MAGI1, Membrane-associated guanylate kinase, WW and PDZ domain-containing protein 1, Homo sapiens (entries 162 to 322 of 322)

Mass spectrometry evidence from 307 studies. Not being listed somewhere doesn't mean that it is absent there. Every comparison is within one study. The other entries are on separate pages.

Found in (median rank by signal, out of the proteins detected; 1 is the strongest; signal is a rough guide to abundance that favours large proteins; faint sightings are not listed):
* proximal tubular epithelial cells; #4400 of 6400 (1 study)
* COR-L24 cells; #5000 of 8500 (1 study)
* N/TERT-1 keratinocytes; #4500 of 6900 (1 study)
* HaCaT cells; #5200 of 9000 (2 studies, 4900 to 5500)
* iPSC-derived cardiac cells; #4600 of 6800 (1 study)
* prostate cancer cells; #5400 of 9600 (1 study)
* HT-1080 cells; #5100 of 8500 (2 studies, 4900 to 5300)
* HEK293 cells; #5100 of 8200 (9 studies, middle half 4700 to 5400)
* SU.86.86 cells; #5000 of 7900 (1 study)
* colon organoids; #4900 of 7500 (1 study)
* Flp-In T-REx 293 cells; #5300 of 8300 (1 study)
* LNCaP cells; #5500 of 8800 (1 study)
* OPM-2 cells; #5300 of 8100 (1 study)
* lentoid bodies; #5500 of 8700 (1 study)
* TT cells; #5300 of 8100 (1 study)
* colorectal tumor; #6000 of 10000 (1 study)
* MIA PaCa-2 cells; #5600 of 8600 (1 study)
* cultured cancer cells; #5600 of 8300 (1 study)
* Merkel cell carcinoma xenograft tumor (Homo sapiens with Mus musculus); #6400 of 11000 (1 study)
* NALM-6 cells; #5700 of 8100 (1 study)
* trophectoderm-like cells; #5900 of 8600 (1 study)

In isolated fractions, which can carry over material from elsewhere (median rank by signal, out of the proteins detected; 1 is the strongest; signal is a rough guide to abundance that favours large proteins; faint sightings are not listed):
* Man-13 embryonic stem cells, culture medium; #69 of 2300 (1 study)
* hippocampus, RIPA buffer extract; #590 of 4200 (1 study)
* hippocampus, lysis buffer extract; #620 of 4300 (1 study)
* retina, lysis buffer extract; #980 of 4400 (1 study)
* retina, RIPA buffer extract; #1000 of 4600 (1 study)
* LS1034 cells, culture medium; #1500 of 5700 (1 study)

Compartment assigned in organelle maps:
* mitochondrion (UniProt gives cell junction and tight junction); NCI-H1568 cells
* cytosol (UniProt gives cell junction and tight junction); SGBS adipocytes

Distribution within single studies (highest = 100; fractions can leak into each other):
* BT-20 cells 100, HCC1419 cells 82, CAL-51 cells 82, MCF7 cells 61, down to MDA-MB-157 cells 29
* induced pluripotent stem cells 100, embryoid bodies 62, foreskin fibroblasts 51
* induced pluripotent stem cells 100, HT-29 cells 29, RKO cells 23
* embryonic stem cells 100, embryoid bodies 63, foreskin fibroblasts 56
* RPMI-8402 cells 100, KARPAS-45 cells 97, 697 cells 89, RCH-ACV cells 88, down to NALM-16 cells 8
* induced pluripotent stem cells 100, iPSC-derived endothelial cells 12, HUVEC 4
* HEK293T cells 100, SK-N-AS cells 89, Jurkat cells 69, CAL-33 cells 26
* SW1990 cells 100, AsPC-1 cells 67, HPAC cells 31, PANC-1 cells 4, down to MIA PaCa-2 cells 3
* fractions of neural stem cells: nucleus 100, whole 42, cytosol 39

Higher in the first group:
* gefitinib (48 h) vs untreated, both with control siRNA [human A431 epidermoid carcinoma cells]: 1.3x (n=3)
* FBL knockdown vs scrambled control, 96 h [cultured human cells]: 1.3x (n=3)
* 14 days of differentiation (PBS) vs undifferentiated [human neural stem cells differentiated in culture for 14 days vs human neural stem cells in culture]: 1.7x (n=3)
* 5 µM FRB56 vs untreated [patient-derived GNS166 glioma stem cells cultured as adherent neural stem cell cultures]: 1.6x (n=4)
* CSC-enriched spheroids in serum-free 3D culture vs adherent parental cells in serum-containing medium [human HCT116 colorectal cancer cells]: 2.2x (n=3)
* Httex1 72Q vs Httex1 16Q [urea-soluble insoluble fraction of human HEK293 cells transfected with huntingtin exon 1 constructs]: 1.7x (n=3)
* iPSC 201B7 vs parental dermal fibroblasts [human induced pluripotent stem cells 201B7 vs human dermal fibroblasts HDF1388 in culture]: 1.6x (n=3)
* day 28 of neuronal differentiation vs undifferentiated iPSCs [human KOLF2.1J iPSCs differentiated into neurons in culture]: 1.6x (n=5)
* chronic BRAF-inhibitor resistant vs parental, both DMSO-treated [human K029A melanoma cells]: 1.7x (n=3)
* day 15 of differentiation vs day 0, wild type [human LUHMES cells differentiated towards neurons in culture]: 2.5x (n=3)
* FGF2 (24 h) vs control [human MCF-7 breast cancer cells]: quantified only in FGF2 24 h (n=3)
* long-term estrogen-deprived (LTED) vs parental, both serum-starved and unstimulated [human MCF7 breast cancer cells]: 1.8x (n=3)
* tamoxifen-resistant (TAMR) vs parental, both serum-starved and unstimulated [human MCF7 breast cancer cells]: 2.1x (n=3)
* long-term estrogen-deprived (LTED) cells in their own estrogen-free medium vs parental cells in normal medium [human MCF7 breast cancer cells]: 1.8x (n=3)
* tamoxifen-resistant (TAMR) cells with 4-hydroxytamoxifen vs parental cells in normal medium [human MCF7 breast cancer cells]: 2.1x (n=3)
* long-term estrogen deprivation vs parental regular medium [human MCF7 breast cancer cells]: 2x (n=3)
* palbociclib 6 days vs 2 days [human RPE1 cells arrested in G1 with palbociclib]: 1.4x (n=3)

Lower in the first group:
* shRPL3 with RPL3L expression vs parental RPL3-expressing cells, both with doxycycline for 8 days [human AC16 cardiomyocyte cell line cells]: 1.6x (n=3)
* triple-negative breast tumor vs matched adjacent non-tumor tissue [surgically resected breast tissue from patients with triple-negative breast cancer]: 1.6x (n=9)
* development group (neonates and infants) vs children and adults [brain microvessels isolated from post-mortem human cortex]: 2.8x (n=10)
* cortical organoids (IDMA medium) vs undifferentiated iPSCs [10-week cortical organoids differentiated from human induced pluripotent stem cells vs human induced pluripotent stem cells (UCLiOO017-A-1 line)]: 2.4x (n=3)
* cortical organoids (BrainPhys medium) vs undifferentiated iPSCs [10-week cortical organoids differentiated from human induced pluripotent stem cells vs human induced pluripotent stem cells (UCLiOO017-A-1 line)]: 3.4x (n=3)
* conversion into adipocyte-like cells vs non-converted fibroblasts [normal human dermal fibroblasts cultured in vitro]: 5.3x (n=6)
* embryoid bodies vs iPSCs [embryoid bodies differentiated from human hi12 iPSCs vs human hi12 induced pluripotent stem cells]: 1.6x (n=3)
* embryoid body differentiation vs undifferentiated stem cells [embryoid bodies differentiated from human HS980 embryonic stem cells vs human HS980 embryonic stem cells]: 1.6x (n=3)
* hypoxia (1% O2, 1 week) vs normoxia (21% O2) [human HEK293 wild-type cells]: 2.1x (n=3)
* NDUFA8 knockout vs wild type [human HEK293T cells]: 1.9x (n=3)
* NDUFB10 knockout vs wild type [human HEK293T cells]: 2x (n=3)
* MG132 vs DMSO in cysteine-free medium [human HEK293T cells]: 1.7x (n=4)
* Torin2 (24 h) vs DMSO [human HMC3 microglial cells]: 1.7x (n=3)
* 10 µM DUBTAC A1 (48 h) vs DMSO [human Huh7 cells]: 1.7x (n=3)
* replicative senescent vs proliferative, both ATP-supplemented [NP-40-soluble fraction of human IMR90 lung fibroblasts]: 1.5x (n=4)
* Inflachromene (5 days) vs untreated [proliferative early-passage human IMR90 lung fibroblasts]: 2.2x (n=3)
* serum starvation (0.01% FBS, 1 day) vs complete medium [proliferative early-passage human IMR90 lung fibroblasts]: 1.6x (n=3)
* day 2 vs day 0 of neuronal differentiation [H9 human embryonic stem cells differentiating into induced neurons by NGN2 induction]: 1.6x (n=2)
* day 4 vs day 0 of neuronal differentiation [H9 human embryonic stem cells differentiating into induced neurons by NGN2 induction]: 1.7x (n=2)
* day 6 vs day 0 of neuronal differentiation [H9 human embryonic stem cells differentiating into induced neurons by NGN2 induction]: 1.6x (n=2)
* day 8 vs day 0 of neuronal differentiation [H9 human embryonic stem cells differentiating into induced neurons by NGN2 induction]: 1.9x (n=2); this study has 2 more such comparisons
* 9 days of differentiation vs undifferentiated iPSCs [human iPSC-derived NGN2-induced glial-free excitatory neurons (igNeurons) differentiated from iPSCs]: 2.6x (n=3)
* day 7 of neuronal induction vs undifferentiated iPSCs [human iPSC-derived cells carrying doxycycline-inducible NGN2, cultured feeder-free]: 1.8x (n=3)
* iPSC-derived endothelial cells (day 21) vs undifferentiated iPSCs [human iPSC-derived endothelial cells vs human induced pluripotent stem cells]: 7.7x (n=3)
* day 17 of differentiation vs day 0 [human induced pluripotent stem cells differentiated into keratinocytes in culture]: 2.1x (n=5)
* passage 0 vs day 17 of differentiation [human induced pluripotent stem cells differentiated into keratinocytes in culture]: 1.9x (n=5)
* day 3 of neuronal differentiation vs undifferentiated iPSCs [human KOLF2.1J iPSCs differentiated into neurons in culture]: 1.8x (n=5)
* day 7 of neuronal differentiation vs undifferentiated iPSCs [human KOLF2.1J iPSCs differentiated into neurons in culture]: 5.2x (n=5)
* day 10 of neuronal differentiation vs undifferentiated iPSCs [human KOLF2.1J iPSCs differentiated into neurons in culture]: 2.1x (n=5)
* day 3 vs day 0 of doxycycline-induced NGN3 differentiation [human NGN3-inducible iPSC-derived neurons (NGN3m line) differentiated in culture]: 2.3x (n=3)
* day 5 vs day 0 of doxycycline-induced NGN3 differentiation [human NGN3-inducible iPSC-derived neurons (NGN3m line) differentiated in culture]: 5.2x (n=3)
* day 5 vs day 3 of doxycycline-induced NGN3 differentiation [human NGN3-inducible iPSC-derived neurons (NGN3m line) differentiated in culture]: 2.4x (n=3)
* HSV-1 (MOI 0.1, 5 days) vs mock infection [human iPSC-derived (KOLF2.1J) neurons differentiated for 21 days]: 1.8x (n=3)
* HSV-1 (MOI 1, 5 days) vs mock infection [human iPSC-derived (KOLF2.1J) neurons differentiated for 21 days]: 2.3x (n=3)
* day 4 of differentiation vs day 0 iPSCs [human Ff-I01 iPSCs differentiated into hepatocyte-like cells in 2D culture]: 2.5x (n=2)
* day 7 of differentiation vs day 0 iPSCs [human Ff-I01 iPSCs differentiated into hepatocyte-like cells in 2D culture]: 2.4x (n=3)
* day 9 of differentiation vs day 0 iPSCs [human Ff-I01 iPSCs differentiated into hepatocyte-like cells in 2D culture]: 2.4x (n=3)
* day 11 of differentiation vs day 0 iPSCs [human Ff-I01 iPSCs differentiated into hepatocyte-like cells in 2D culture]: 1.4x (n=3)
* basal-out suspension culture vs Matrigel culture, both in differentiation medium for 6 days [human jejunal enteroids derived from adult stem cells]: 2.4x (n=4)
* ATP6V1E1 knockdown vs non-targeting control [lysosomes isolated by Lyso-IP from human K562 CRISPRi cells (total lysosomal extract)]: 1.8x (n=3)
* imatinib-resistant ImR vs parental K562, both drug-free [human K562 chronic myeloid leukemia cells and their imatinib-resistant derivative ImR]: 1.9x (n=4)
* actinomycin D (18 h) vs untreated [human MDA-MB-231 breast cancer cells]: quantified only in untreated (n=5)
* day 120 vs day 40 in hSYN1::dTomato+ neurons [hSYN1::dTomato-positive cells FACS-sorted from telencephalic organoids grown from human H9 dual reporter stem cells]: 1.4x (n=3)
* CTCF degradation by IAA (24 h) vs untreated [human SEM B-cell acute lymphoblastic leukemia cells carrying an auxin-inducible degron on CTCF]: 1.4x (n=3)
* CTCF degradation by IAA (48 h) vs untreated [human SEM B-cell acute lymphoblastic leukemia cells carrying an auxin-inducible degron on CTCF]: 1.7x (n=3)
* laminar vs oscillatory shear stress [human umbilical vein endothelial cells (HUVEC) cultured under flow or static conditions]: 1.6x (n=4)

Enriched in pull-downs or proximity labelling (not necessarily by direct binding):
* GST-Spike tail (1237-1273) pull-down vs GST alone [glutathione-Sepharose pull-downs from human 293T cell lysate]: quantified only in Full tail (n=3)
* PLK1-3HA pull-down vs control pull-down [anti-HA pull-downs from human cultured cells arrested in mitosis with nocodazole and treated with BI-2536]: 24x (n=6)
* EPHB6-BirA*-FLAG pull-down vs YFP-BirA*-FLAG control [streptavidin pull-downs from human Flp-In T-REx HEK293 cells expressing BirA* fusion proteins, treated with tetracycline and biotin]: 18x (n=3)
* LYN-miniTurbo pull-down vs GFP-miniTurbo, both DMSO [streptavidin pull-downs of miniTurbo proximity labelling in human Flp-In T-REx 293 cells]: 3.3x (n=3)
* BirA*-LSD1 pull-down vs BirA*-NLS [streptavidin pull-downs from human HEK293T cells transiently expressing BirA* fusion proteins]: quantified only in LSD1 bait (n=3)
* HDAC1-BirA* pull-down vs BirA*-NLS [streptavidin pull-downs from human HEK293T cells transiently expressing BirA* fusion proteins]: quantified only in HDAC1 bait (n=3)
* miniTurbo-CSNK1G1 (30 min biotin) vs miniTurbo-V5 alone (60 min biotin) [streptavidin pull-downs from human HEK293T cells]: quantified only in CK1γ1 bait (n=3)
* miniTurbo-CSNK1G3 (30 min biotin) vs miniTurbo-V5 alone (60 min biotin) [streptavidin pull-downs from human HEK293T cells]: quantified only in CK1γ3 bait (n=3)
* RPL19-9xFLAG pull-down vs parental HEK293T pull-down [anti-FLAG pull-downs from human HEK293T cells]: 2.3x (n=4)
* BirA-alpha-catenin pull-down vs BirA empty vector [streptavidin pull-downs from human Hep3B hepatocellular carcinoma cells expressing doxycycline-induced BirA-tagged proteins]: quantified only in BirA-CTNNA1 (n=4)
* HBc-HA pull-down vs empty vector control pull-down [anti-HA pull-downs from human HepG2-NTCP cells transfected with empty vector or HA-tagged hepatitis B virus core protein]: quantified only in HBc-HA (n=3)
* BirA-alpha-catenin pull-down vs BirA empty vector [streptavidin pull-downs from human HLF hepatocellular carcinoma cells expressing doxycycline-induced BirA-tagged proteins]: quantified only in BirA-CTNNA1 (n=3)
* GFP-WDFY2 pull-down vs GFP alone [GFP-Trap pull-downs from human hTERT-RPE1 cells stably expressing GFP-WDFY2 vs GFP-Trap pull-downs from human hTERT-RPE1 cells stably expressing GFP]: quantified only in GFP-WDFY2 (n=3)
* anti-AAK1 IP from wild-type vs AAK1 knockout cells [anti-AAK1 immunoprecipitates from human hTERT RPE1 cells]: 4.1x (n=4)
* BirA-YAP pull-down vs BirA empty [streptavidin BioID pull-downs from human LX-2 hepatic stellate cells]: 31x (n=3)
* BirA-TAZ pull-down vs BirA empty [streptavidin BioID pull-downs from human LX-2 hepatic stellate cells]: 10x (n=3)

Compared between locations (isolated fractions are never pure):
* isolated cerebral vessels vs bulk cortical tissue [cortical brain tissue of healthy adult humans]: 4x lower (n=4)
* fibroblasts vs iPSCs [Homo sapiens]: 1.9x lower (n=3)
* foreskin fibroblasts vs HS980 embryonic stem cells [Homo sapiens]: 1.7x lower (n=3)
* nuclear vs cytoplasmic fraction, mock-infected [Homo sapiens foreskin fibroblasts]: 2.3x higher (n=3)
* HepG2 cells vs PH5CH hepatocytes [Homo sapiens]: 8.9x higher (n=3)
* HT-29 cells vs iPSCs [Homo sapiens]: 3.4x lower (n=3)
* HUVECs vs iPSCs [Homo sapiens]: 15x lower (n=3)
* nucleus vs whole cell input [human neural stem cells]: 2x higher (n=4)
* nucleus vs cytosol [human neural stem cells]: 2.1x higher (n=4)
* RKO cells vs iPSCs [Homo sapiens]: 4.3x lower (n=3)

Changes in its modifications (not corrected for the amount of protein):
* S1282 phosphorylation (Q96QZ7): 4 days vs 0 min of differentiation [human pluripotent stem cells differentiating into cerebral organoids]: 2.4x lower (n=4)
* S1282 phosphorylation (Q96QZ7): 8 days vs 0 min of differentiation [human pluripotent stem cells differentiating into cerebral organoids]: 2x lower (n=4)
* S1283 phosphorylation (Q96QZ7): 4 days vs 0 min of differentiation [human pluripotent stem cells differentiating into cerebral organoids]: 1.7x lower (n=4)
* S1283 phosphorylation (Q96QZ7): 8 days vs 0 min of differentiation [human pluripotent stem cells differentiating into cerebral organoids]: 1.6x lower (n=4)
* S1361 phosphorylation (Q96QZ7): CT45 siRNA vs control siRNA, untreated [human 59M ovarian cancer cells]: 2.4x lower (n=4)
* S1361 phosphorylation (Q96QZ7): SARS-CoV-2 infection (24 h) vs mock [human A549-ACE2 cells]: 1.7x lower (n=3)
* S1361 phosphorylation (Q96QZ7): MRTX1257 (24 h) vs DMSO [human MIA PaCa-2 pancreatic cancer cells]: 1.5x higher (n=4)
* S1361 phosphorylation (Q96QZ7): 4 days vs 0 min of differentiation [human pluripotent stem cells differentiating into cerebral organoids]: 1.8x lower (n=4)
* S1361 phosphorylation (Q96QZ7): 8 days vs 0 min of differentiation [human pluripotent stem cells differentiating into cerebral organoids]: 1.9x lower (n=4)
* S1361 phosphorylation (Q96QZ7): 10 µM L41 (72 h) vs untreated [human U251 glioblastoma cells]: 1.7x lower (n=4)
* S1361 phosphorylation (Q96QZ7): 10 µM ALGERNON (72 h) vs untreated [human U251 glioblastoma cells]: 2.2x lower (n=4)
* S1379 phosphorylation (Q96QZ7): DYRK1A(WT)-SFB overexpression vs parental [human RPE-1 retinal pigment epithelial cells]: 2.3x higher (n=4)
* S1379 phosphorylation (Q96QZ7): kinase-dead DYRK1A(K188R)-SFB vs wild-type DYRK1A-SFB overexpression [human RPE-1 retinal pigment epithelial cells]: 2.8x lower (n=4)
* S1379 phosphorylation (Q96QZ7): 4 days vs 0 min of differentiation [human pluripotent stem cells differentiating into cerebral organoids]: 1.8x lower (n=4)
* S1379 phosphorylation (Q96QZ7): 8 days vs 0 min of differentiation [human pluripotent stem cells differentiating into cerebral organoids]: 1.7x lower (n=4)
* S1395 phosphorylation (Q96QZ7): brigatinib (2.5 µM, 24 h) vs untreated [human OVCAR-8 ovarian cancer cells]: 1.6x higher (n=3)
* S1395 phosphorylation (Q96QZ7): 4 days vs 0 min of differentiation [human pluripotent stem cells differentiating into cerebral organoids]: 2x lower (n=4)
* S1395 phosphorylation (Q96QZ7): 8 days vs 0 min of differentiation [human pluripotent stem cells differentiating into cerebral organoids]: 2x lower (n=4)
* S1420 phosphorylation (Q96QZ7): 8 days vs 0 min of differentiation [human pluripotent stem cells differentiating into cerebral organoids]: 1.7x lower (n=4)
* S1490 phosphorylation (Q96QZ7): vvDD-IL2 vaccinia virus infection vs mock [human PANC-1 pancreatic carcinoma cells]: 1.8x higher (n=4)
* S214 phosphorylation (Q96QZ7): 10% serum (10 min) vs untreated [human MIA PaCa-2 cells]: 28x higher (n=4)
* S730 phosphorylation (Q96QZ7): 500 nM HSND80 (4 h) vs DMSO [human MDA-MB-231 breast cancer cells]: 2.7x lower (n=4)
* S741 phosphorylation (Q96QZ7): tamoxifen-resistant (TAMR) vs parental, both serum-starved and unstimulated [human MCF7 breast cancer cells]: 4x higher (n=3)
* T1310 phosphorylation (Q96QZ7): 4 days vs 0 min of differentiation [human pluripotent stem cells differentiating into cerebral organoids]: 1.7x lower (n=4)
* T1310 phosphorylation (Q96QZ7): 8 days vs 0 min of differentiation [human pluripotent stem cells differentiating into cerebral organoids]: 1.4x lower (n=4)
* T1359 phosphorylation (Q96QZ7): DYRK1B-SFB overexpression (doxycycline, 36 h) vs DYRK1B control line [human RPE1 epithelial cells]: 2.3x higher (n=2)
* T1365 phosphorylation (Q96QZ7): cisplatin for 24 h vs untreated, V5 control cells [human OVCAR5 ovarian cancer cells]: quantified only in V5 cisplatin 24h (n=4)
* T1365 phosphorylation (Q96QZ7): 4 days vs 0 min of differentiation [human pluripotent stem cells differentiating into cerebral organoids]: 1.9x lower (n=4)
* T1365 phosphorylation (Q96QZ7): 8 days vs 0 min of differentiation [human pluripotent stem cells differentiating into cerebral organoids]: 1.6x lower (n=4)
* T764 phosphorylation (Q96QZ7): 10% serum (10 min) vs untreated [human cardiac myocytes (HCM) in culture]: 25x lower (n=4)
* T764 phosphorylation (Q96QZ7): 10% serum (10 min) vs untreated [human DLD-1 cells]: 40x lower (n=4)
* T764 phosphorylation (Q96QZ7): 10% serum (10 min) vs untreated [human HepG2 cells]: 57x lower (n=4)
* Y373 phosphorylation (Q96QZ7): osimertinib-resistant AZR4 vs sensitive parental, both DMSO-treated [human H1975 lung adenocarcinoma cells]: 1.7x higher (n=3)
* Y373 phosphorylation (Q96QZ7): regorafenib, selumetinib, vemurafenib and GDC-0994 combination vs vehicle [human SW620 colorectal carcinoma cells]: 1.5x lower (n=2)